## CD74 (CD74 antigen), Sus scrofa

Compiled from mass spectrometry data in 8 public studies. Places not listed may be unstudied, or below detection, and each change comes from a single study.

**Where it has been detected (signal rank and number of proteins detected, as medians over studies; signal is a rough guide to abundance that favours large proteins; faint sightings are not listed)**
lung  rank 430 of 6100 (1 study)
lung  rank 680 of 4600 (1 study)
proximal colon  rank 610 of 3500 (1 study)
cerebrospinal fluid  rank 290 of 740 (1 study)
lung lower lobe  rank 820 of 3200 (1 study)
lung upper lobe  rank 790 of 2900 (1 study)
cecum  rank 1000 of 3500 (1 study)
glomerulus  rank 760 of 1400 (1 study)
endometrium  rank 1900 of 5100 (1 study)
heart left ventricle  rank 1700 of 3500 (1 study)
distal colon  rank 2100 of 3200 (1 study)
ileum  rank 2200 of 3300 (1 study)

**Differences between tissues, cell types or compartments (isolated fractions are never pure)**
gastrointestinal mucus of adult pig; jejunum vs proximal colon: 1.6-fold lower (n=3)